== Ankyrin repeat domain-containing protein 63 (ANKRD63) in Homo sapiens ==

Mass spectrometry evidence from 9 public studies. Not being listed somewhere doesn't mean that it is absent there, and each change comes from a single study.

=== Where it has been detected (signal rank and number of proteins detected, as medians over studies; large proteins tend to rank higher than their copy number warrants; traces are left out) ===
substantia nigra: #2000 of 5000 (2 studies)
cardiac organoids: #4300 of 6600 (1 study)
D283 Med cells: #5700 of 9600 (1 study)

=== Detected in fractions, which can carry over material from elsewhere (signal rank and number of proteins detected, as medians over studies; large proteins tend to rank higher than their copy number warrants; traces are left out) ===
caudate nucleus, extracellular vesicles: #210 of 840 (1 study)

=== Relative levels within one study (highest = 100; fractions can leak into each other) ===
REH cells 100, MHH-CALL-2 cells 81, CCRF-HSB-2 cells 74, NALL-1 cells 70, down to DND-41 cells 6

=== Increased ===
embryoid bodies differentiated from human HS980 embryonic stem cells vs human HS980 embryonic stem cells; embryoid body differentiation vs undifferentiated stem cells: 2.9x (n=3)
human WERI-RB1 retinoblastoma cells; etoposide-resistant WERI-ETOR vs parental WERI-RB1: 2.2x (n=5)

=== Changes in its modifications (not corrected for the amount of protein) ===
S193 and/or S203 phosphorylation (C9JTQ0): human JMSU1 bladder cancer cells; erdafitinib-resistant vs parental: 4.2x lower (n=3)